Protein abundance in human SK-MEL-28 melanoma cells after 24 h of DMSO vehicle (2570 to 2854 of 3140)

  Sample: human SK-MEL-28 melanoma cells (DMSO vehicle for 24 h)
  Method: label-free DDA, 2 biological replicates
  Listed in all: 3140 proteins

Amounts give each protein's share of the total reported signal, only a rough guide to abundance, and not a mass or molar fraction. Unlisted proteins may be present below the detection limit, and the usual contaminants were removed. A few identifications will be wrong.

  APOBEC3C, DNA dC->dU-editing enzyme APOBEC-3C: 7.5 ppm
  AP3S1, AP-3 complex subunit sigma-1: 7.5 ppm
  HAGH, Hydroxyacylglutathione hydrolase, mitochondrial: 7.5 ppm
  SNAP23, Synaptosomal-associated protein 23: 7.5 ppm
  ZMAT2, Zinc finger matrin-type protein 2: 7.4 ppm
  ISCU, Iron-sulfur cluster assembly enzyme ISCU: 7.4 ppm
  GOSR1, Golgi SNAP receptor complex member 1: 7.4 ppm
  NOMO1, BOS complex subunit NOMO1: 7.4 ppm
  NAT14, Probable N-acetyltransferase 14: 7.4 ppm
  SKIC2, Superkiller complex protein 2: 7.4 ppm
  TIMM13, Mitochondrial import inner membrane translocase subunit Tim13: 7.3 ppm
  NIP7, 60S ribosome subunit biogenesis protein NIP7 homolog: 7.3 ppm
  SRBD1, S1 RNA-binding domain-containing protein 1: 7.3 ppm
  RYBP, RING1 and YY1-binding protein: 7.3 ppm
  PTMS, Parathymosin: 7.3 ppm
  DBNL, Drebrin-like protein: 7.2 ppm
  PPP5C, Serine/threonine-protein phosphatase 5: 7.2 ppm
  RHOQ, Rho-related GTP-binding protein RhoQ: 7.2 ppm
  NAGLU, Alpha-N-acetylglucosaminidase: 7.2 ppm
  CDK9, Cyclin-dependent kinase 9: 7.2 ppm
  OSBPL8, Oxysterol-binding protein-related protein 8: 7.2 ppm
  RRAS2, Ras-related protein R-Ras2: 7.2 ppm
  NIPSNAP3A, Protein NipSnap homolog 3A: 7.1 ppm
  SPTLC1, Serine palmitoyltransferase 1: 7.1 ppm
  NTMT1, N-terminal Xaa-Pro-Lys N-methyltransferase 1: 7.1 ppm
  MAP1LC3B, Microtubule-associated protein 1 light chain 3 beta: 7.1 ppm
  UTP6, U3 small nucleolar RNA-associated protein 6 homolog: 7.1 ppm
  MGAM, Maltase-glucoamylase: 7.1 ppm
  CAPS, Calcyphosin: 7.1 ppm
  GTF3C2, General transcription factor 3C polypeptide 2: 7 ppm
  SH3BP4, SH3 domain-binding protein 4: 7 ppm
  FUCA2, Plasma alpha-L-fucosidase: 7 ppm
  LRWD1, Leucine-rich repeat and WD repeat-containing protein 1: 7 ppm
  CDH2, Cadherin-2: 7 ppm
  PIH1D1, PIH1 domain-containing protein 1: 7 ppm
  DTD1, D-aminoacyl-tRNA deacylase 1: 6.9 ppm
  NRDC, Nardilysin: 6.9 ppm
  ZFYVE16, Zinc finger FYVE domain-containing protein 16: 6.9 ppm
  PBK, Lymphokine-activated killer T-cell-originated protein kinase: 6.9 ppm
  EPB41L2, Band 4.1-like protein 2: 6.9 ppm
  SLC30A1, Proton-coupled zinc antiporter SLC30A1: 6.9 ppm
  SEC23IP, SEC23-interacting protein: 6.9 ppm
  TXN2, Thioredoxin, mitochondrial: 6.9 ppm
  SLC12A2, Solute carrier family 12 member 2: 6.8 ppm
  LETMD1, LETM1 domain-containing protein 1: 6.8 ppm
  COQ8B, Atypical kinase COQ8B, mitochondrial: 6.8 ppm
  BNIP1, Vesicle transport protein SEC20: 6.8 ppm
  STXBP3, Syntaxin-binding protein 3: 6.8 ppm
  METTL1, tRNA (guanine-N(7)-)-methyltransferase: 6.7 ppm
  HNRNPA1L3, Heterogeneous nuclear ribonucleoprotein A1-like 3: 6.7 ppm
  MFSD12, Major facilitator superfamily domain-containing protein 12: 6.7 ppm
  CHAF1B, Chromatin assembly factor 1 subunit B: 6.7 ppm
  GFM2, Ribosome-releasing factor 2, mitochondrial: 6.7 ppm
  GOLGA4, Golgin subfamily A member 4: 6.7 ppm
  WDR33, pre-mRNA 3' end processing protein WDR33: 6.7 ppm
  MGAT2, Alpha-1,6-mannosyl-glycoprotein 2-beta-N-acetylglucosaminyltransferase: 6.6 ppm
  HEXIM1, Protein HEXIM1: 6.6 ppm
  RPRD2, Regulation of nuclear pre-mRNA domain-containing protein 2: 6.6 ppm
  LEO1, RNA polymerase-associated protein LEO1: 6.6 ppm
  RNF13, E3 ubiquitin-protein ligase RNF13: 6.5 ppm
  MRPS18B, Small ribosomal subunit protein mS40: 6.5 ppm
  SLC27A4, Long-chain fatty acid transport protein 4: 6.5 ppm
  TRAPPC3, Trafficking protein particle complex subunit 3: 6.5 ppm
  MAGOH, Protein mago nashi homolog: 6.5 ppm
  MLF2, Myeloid leukemia factor 2: 6.5 ppm
  PRCC, Proline-rich protein PRCC: 6.5 ppm
  MRPS17, Small ribosomal subunit protein uS17m: 6.4 ppm
  POLR2G, DNA-directed RNA polymerase II subunit RPB7: 6.4 ppm
  PTBP3, Polypyrimidine tract-binding protein 3: 6.4 ppm
  MTOR, Serine/threonine-protein kinase mTOR: 6.4 ppm
  CELF2, CUGBP Elav-like family member 2: 6.4 ppm
  THYN1, Thymocyte nuclear protein 1: 6.4 ppm
  FAM114A2, Protein FAM114A2: 6.3 ppm
  INA, Alpha-internexin: 6.3 ppm
  CWC22, Pre-mRNA-splicing factor CWC22 homolog: 6.3 ppm
  GPR143, G-protein coupled receptor 143: 6.3 ppm
  EPS8, Epidermal growth factor receptor kinase substrate 8: 6.3 ppm
  CAB39, Calcium-binding protein 39: 6.3 ppm
  MRE11, Double-strand break repair protein MRE11: 6.3 ppm
  RAVER1, Ribonucleoprotein PTB-binding 1: 6.3 ppm
  STAMBP, STAM-binding protein: 6.3 ppm
  FCF1, rRNA-processing protein FCF1 homolog: 6.2 ppm
  PLA2G4A, Cytosolic phospholipase A2: 6.2 ppm
  WDR11, WD repeat-containing protein 11: 6.2 ppm
  GUSB, Beta-glucuronidase: 6.2 ppm
  NAPRT, Nicotinate phosphoribosyltransferase: 6.2 ppm
  CIRBP, Cold-inducible RNA-binding protein: 6.2 ppm
  ECI2, Enoyl-CoA delta isomerase 2: 6.2 ppm
  STX5, Syntaxin-5: 6.2 ppm
  COX7A2L, Cytochrome c oxidase subunit 7A2-like, mitochondrial: 6.1 ppm
  EED, Polycomb protein EED: 6.1 ppm
  SEPHS1, Selenide, water dikinase 1: 6.1 ppm
  CDK12, Cyclin-dependent kinase 12: 6.1 ppm
  CUL4B, Cullin-4B: 6.1 ppm
  PLEKHF1, Pleckstrin homology domain-containing family F member 1: 6.1 ppm
  RBM5, RNA-binding protein 5: 6.1 ppm
  DRG2, Developmentally-regulated GTP-binding protein 2: 6.1 ppm
  CAMK2A, Calcium/calmodulin-dependent protein kinase type II subunit alpha: 6.1 ppm
  PLPBP, Pyridoxal phosphate homeostasis protein: 6.1 ppm
  MRPS6, Small ribosomal subunit protein bS6m: 6.1 ppm
  RIDA, 2-iminobutanoate/2-iminopropanoate deaminase: 6 ppm
  AK6, Adenylate kinase isoenzyme 6: 6 ppm
  DUS3L, tRNA-dihydrouridine(47) synthase [NAD(P)(+)]-like: 6 ppm
  NCAPG, Condensin complex subunit 3: 6 ppm
  CDC123, Translation initiation factor eIF2 assembly protein: 6 ppm
  IST1, IST1 homolog: 6 ppm
  AASDHPPT, L-aminoadipate-semialdehyde dehydrogenase-phosphopantetheinyl transferase: 6 ppm
  RAB43, Ras-related protein Rab-43: 6 ppm
  MRPL54, Large ribosomal subunit protein mL54: 5.9 ppm
  CSTF3, Cleavage stimulation factor subunit 3: 5.9 ppm
  MORF4L1, Mortality factor 4-like protein 1: 5.9 ppm
  UBA6, Ubiquitin-like modifier-activating enzyme 6: 5.9 ppm
  INTS3, Integrator complex subunit 3: 5.9 ppm
  PUS1, Pseudouridylate synthase 1 homolog: 5.9 ppm
  TOM1, Target of Myb1 membrane trafficking protein: 5.9 ppm
  DLGAP4, Disks large-associated protein 4: 5.8 ppm
  EIF4E2, Eukaryotic translation initiation factor 4E type 2: 5.8 ppm
  NENF, Neudesin: 5.8 ppm
  NOTCH2, Neurogenic locus notch homolog protein 2: 5.8 ppm
  HAX1, HCLS1-associated protein X-1: 5.8 ppm
  GNPTG, N-acetylglucosamine-1-phosphotransferase subunit gamma: 5.8 ppm
  HMG20A, High mobility group protein 20A: 5.8 ppm
  GTF2B, Transcription initiation factor IIB: 5.8 ppm
  ECM1, Extracellular matrix protein 1: 5.7 ppm
  AAK1, AP2-associated protein kinase 1: 5.7 ppm
  CDK7, Cyclin-dependent kinase 7: 5.7 ppm
  ITGB8, Integrin beta-8: 5.7 ppm
  MBLAC2, Acyl-coenzyme A thioesterase MBLAC2: 5.7 ppm
  POLR2I, DNA-directed RNA polymerase II subunit RPB9: 5.7 ppm
  TOR1A, Torsin-1A: 5.7 ppm
  SCD, Stearoyl-CoA desaturase: 5.6 ppm
  PTRH1, Peptidyl-tRNA hydrolase: 5.6 ppm
  TSG101, Tumor susceptibility gene 101 protein: 5.6 ppm
  GTF3C4, General transcription factor 3C polypeptide 4: 5.6 ppm
  FNDC3A, Fibronectin type-III domain-containing protein 3A: 5.6 ppm
  RFC1, Replication factor C subunit 1: 5.6 ppm
  FRMD4A, FERM domain-containing protein 4A: 5.6 ppm
  VRK1, Serine/threonine-protein kinase VRK1: 5.5 ppm
  CEP170, Centrosomal protein of 170 kDa: 5.5 ppm
  MLH1, DNA mismatch repair protein Mlh1: 5.5 ppm
  MGAT1, Alpha-1,3-mannosyl-glycoprotein 2-beta-N-acetylglucosaminyltransferase: 5.5 ppm
  MMAB, Corrinoid adenosyltransferase MMAB: 5.5 ppm
  NUFIP2, FMR1-interacting protein NUFIP2: 5.5 ppm
  TIA1, Cytotoxic granule associated RNA binding protein TIA1: 5.5 ppm
  SNX17, Sorting nexin-17: 5.5 ppm
  FXR2, RNA-binding protein FXR2: 5.5 ppm
  NOC3L, Nucleolar complex protein 3 homolog: 5.5 ppm
  FLOT2, Flotillin-2: 5.4 ppm
  ABHD11, sn-1-specific diacylglycerol lipase ABHD11: 5.4 ppm
  MRPS21, Small ribosomal subunit protein bS21m: 5.4 ppm
  DEGS1, Sphingolipid delta(4)-desaturase DES1: 5.4 ppm
  ST3GAL6, Type 2 lactosamine alpha-2,3-sialyltransferase: 5.4 ppm
  CDC27, Cell division cycle protein 27 homolog: 5.4 ppm
  NEU1, Sialidase-1: 5.4 ppm
  VPS28, Vacuolar protein sorting-associated protein 28 homolog: 5.4 ppm
  RBM19, Probable RNA-binding protein 19: 5.3 ppm
  XAB2, Pre-mRNA-splicing factor SYF1: 5.3 ppm
  TRMT61A, tRNA (adenine(58)-N(1))-methyltransferase catalytic subunit TRMT61A: 5.3 ppm
  ENG, Endoglin: 5.2 ppm
  MDN1, Midasin: 5.2 ppm
  PPP1R18, Phostensin: 5.2 ppm
  LMAN2L, VIP36-like protein: 5.2 ppm
  TIMM17A, Mitochondrial import inner membrane translocase subunit Tim17-A: 5.2 ppm
  MAD1L1, Mitotic spindle assembly checkpoint protein MAD1: 5.1 ppm
  MBP, Myelin basic protein: 5.1 ppm
  STAG2, Cohesin subunit SA-2: 5.1 ppm
  AAR2, Protein AAR2 homolog: 5.1 ppm
  CTNNA2, Catenin alpha-2: 5.1 ppm
  PRPF38B, Pre-mRNA-splicing factor 38B: 5.1 ppm
  WDR74, WD repeat-containing protein 74: 5.1 ppm
  PIGK, GPI-anchor transamidase: 5 ppm
  RRAGC, Ras-related GTP-binding protein C: 5 ppm
  PFDN1, Prefoldin subunit 1: 5 ppm
  RIOX1, Ribosomal oxygenase 1: 5 ppm
  LUC7L3, Luc7-like protein 3: 5 ppm
  NT5DC2, 5'-nucleotidase domain-containing protein 2: 5 ppm
  VKORC1L1, Vitamin K epoxide reductase complex subunit 1-like protein 1: 5 ppm
  GHDC, GH3 domain-containing protein: 5 ppm
  FAM50A, Protein FAM50A: 4.9 ppm
  CPNE8, Copine-8: 4.9 ppm
  PCID2, PCI domain-containing protein 2: 4.9 ppm
  DHRS7B, Dehydrogenase/reductase SDR family member 7B: 4.9 ppm
  RAI1, Retinoic acid-induced protein 1: 4.9 ppm
  GGA1, ADP-ribosylation factor-binding protein GGA1: 4.9 ppm
  LRRC40, Leucine-rich repeat-containing protein 40: 4.9 ppm
  SCRIB, Protein scribble homolog: 4.9 ppm
  MRPL18, Large ribosomal subunit protein uL18m: 4.9 ppm
  SNX27, Sorting nexin-27: 4.8 ppm
  BAZ2A, Bromodomain adjacent to zinc finger domain protein 2A: 4.8 ppm
  SLC20A1, Sodium-dependent phosphate transporter 1: 4.8 ppm
  EXOSC4, Exosome complex component RRP41: 4.8 ppm
  MSI2, RNA-binding protein Musashi homolog 2: 4.8 ppm
  NELFE, Negative elongation factor E: 4.8 ppm
  DCUN1D1, DCN1-like protein 1: 4.8 ppm
  UBP1, Upstream-binding protein 1: 4.8 ppm
  MAK16, Protein MAK16 homolog: 4.8 ppm
  PAPSS2, Bifunctional 3'-phosphoadenosine 5'-phosphosulfate synthase 2: 4.8 ppm
  MAN1B1, Endoplasmic reticulum mannosyl-oligosaccharide 1,2-alpha-mannosidase: 4.8 ppm
  ZC3H11B, Zinc finger CCCH domain-containing protein 11B: 4.7 ppm
  TOR1B, Torsin-1B: 4.7 ppm
  CTCF, Transcriptional repressor CTCF: 4.7 ppm
  ARMC1, Armadillo repeat-containing protein 1: 4.7 ppm
  ANAPC1, Anaphase-promoting complex subunit 1: 4.7 ppm
  GPKOW, G-patch domain and KOW motifs-containing protein: 4.7 ppm
  CASP3, Caspase-3: 4.7 ppm
  PITHD1, PITH domain-containing protein 1: 4.7 ppm
  MICAL3, [F-actin]-monooxygenase MICAL3: 4.7 ppm
  WDR7, WD repeat-containing protein 7: 4.7 ppm
  BRI3BP, BRI3-binding protein: 4.7 ppm
  SEPTIN6, Septin-6: 4.7 ppm
  WASF2, Actin-binding protein WASF2: 4.6 ppm
  ALKBH5, RNA demethylase ALKBH5: 4.6 ppm
  DDX19B, ATP-dependent RNA helicase DDX19B: 4.6 ppm
  NAA25, N-alpha-acetyltransferase 25, NatB auxiliary subunit: 4.6 ppm
  H6PD, GDH/6PGL endoplasmic bifunctional protein: 4.6 ppm
  OSBPL9, Oxysterol-binding protein-related protein 9: 4.6 ppm
  GYPC, Glycophorin-C: 4.6 ppm
  NHERF1, Na(+)/H(+) exchange regulatory cofactor NHE-RF1: 4.6 ppm
  UAP1L1, UDP-N-acetylhexosamine pyrophosphorylase-like protein 1: 4.6 ppm
  PIP4K2A, Phosphatidylinositol 5-phosphate 4-kinase type-2 alpha: 4.5 ppm
  NTPCR, Cancer-related nucleoside-triphosphatase: 4.5 ppm
  HCCS, Holocytochrome c-type synthase: 4.5 ppm
  NOP9, Nucleolar protein 9: 4.5 ppm
  MDC1, Mediator of DNA damage checkpoint protein 1: 4.5 ppm
  EHHADH, Peroxisomal bifunctional enzyme: 4.5 ppm
  VAC14, Protein VAC14 homolog: 4.5 ppm
  SSU72, RNA polymerase II subunit A C-terminal domain phosphatase SSU72: 4.5 ppm
  PAPSS1, Bifunctional 3'-phosphoadenosine 5'-phosphosulfate synthase 1: 4.5 ppm
  EXOSC1, Exosome complex component CSL4: 4.5 ppm
  TNS3, Tensin-3: 4.5 ppm
  DERL2, Derlin-2: 4.4 ppm
  QTRT2, Queuine tRNA-ribosyltransferase accessory subunit 2: 4.4 ppm
  RPS6KA5, Ribosomal protein S6 kinase alpha-5: 4.4 ppm
  ERBIN, Erbin: 4.4 ppm
  OXSR1, Serine/threonine-protein kinase OSR1: 4.4 ppm
  DDX55, ATP-dependent RNA helicase DDX55: 4.3 ppm
  TACO1, Translational activator of cytochrome c oxidase 1: 4.3 ppm
  IFI35, Interferon-induced 35 kDa protein: 4.3 ppm
  CDK4, Cyclin-dependent kinase 4: 4.3 ppm
  TBCD, Tubulin-specific chaperone D: 4.3 ppm
  SLC25A26, Mitochondrial S-adenosylmethionine carrier protein: 4.3 ppm
  SNX9, Sorting nexin-9: 4.3 ppm
  ZMYND8, MYND-type zinc finger-containing chromatin reader ZMYND8: 4.3 ppm
  SGCD, Delta-sarcoglycan: 4.3 ppm
  NUP210, Nuclear pore membrane glycoprotein 210: 4.2 ppm
  HSDL1, Inactive hydroxysteroid dehydrogenase-like protein 1: 4.2 ppm
  SNX18, Sorting nexin-18: 4.2 ppm
  DHX16, Pre-mRNA-splicing factor ATP-dependent RNA helicase DHX16: 4.2 ppm
  EXOSC7, Exosome complex component RRP42: 4.2 ppm
  XPNPEP3, Xaa-Pro aminopeptidase 3: 4.2 ppm
  ARFIP1, Arfaptin-1: 4.2 ppm
  SNTB1, Beta-1-syntrophin: 4.1 ppm
  INTS14, Integrator complex subunit 14: 4.1 ppm
  GPR137B, Integral membrane protein GPR137B: 4.1 ppm
  GALNS, N-acetylgalactosamine-6-sulfatase: 4.1 ppm
  PUS7, Pseudouridylate synthase 7 homolog: 4.1 ppm
  ADAM10, Disintegrin and metalloproteinase domain-containing protein 10: 4.1 ppm
  ATG9A, Autophagy-related protein 9A: 4.1 ppm
  MAGEA10, Melanoma-associated antigen 10: 4.1 ppm
  RBBP5, Retinoblastoma-binding protein 5: 4.1 ppm
  UTP25, U3 small nucleolar RNA-associated protein 25 homolog: 4 ppm
  TMEM209, Transmembrane protein 209: 4 ppm
  PPOX, Protoporphyrinogen oxidase: 4 ppm
  EDC4, Enhancer of mRNA-decapping protein 4: 4 ppm
  MSTO1, Protein misato homolog 1: 4 ppm
  CSNK1D, Casein kinase I isoform delta: 4 ppm
  DGUOK, Deoxyguanosine kinase, mitochondrial: 4 ppm
  CRK, Adapter molecule crk: 3.9 ppm
  EXOSC2, Exosome complex component RRP4: 3.9 ppm
  HS1BP3, HCLS1-binding protein 3: 3.9 ppm
  TDRD7, Tudor domain-containing protein 7: 3.9 ppm
  POFUT2, GDP-fucose protein O-fucosyltransferase 2: 3.9 ppm
  BCHE, Cholinesterase: 3.9 ppm
  IAH1, Isoamyl acetate-hydrolyzing esterase 1 homolog: 3.8 ppm
  PAPOLA, Poly(A) polymerase alpha: 3.8 ppm
  PPP1R3D, Protein phosphatase 1 regulatory subunit 3D: 3.8 ppm
  OSGEPL1, tRNA N6-adenosine threonylcarbamoyltransferase, mitochondrial: 3.8 ppm
  GNAQ, Guanine nucleotide-binding protein G(q) subunit alpha: 3.8 ppm
  CTDP1, RNA polymerase II subunit A C-terminal domain phosphatase: 3.8 ppm
  AGAP3, Arf-GAP with GTPase, ANK repeat and PH domain-containing protein 3: 3.8 ppm
  DTX3L, E3 ubiquitin-protein ligase DTX3L: 3.8 ppm
  DDX41, Probable ATP-dependent RNA helicase DDX41: 3.8 ppm
  ALAD, Delta-aminolevulinic acid dehydratase: 3.8 ppm
  EEA1, Early endosome antigen 1: 3.7 ppm
  GLYR1, Cytokine-like nuclear factor N-PAC: 3.7 ppm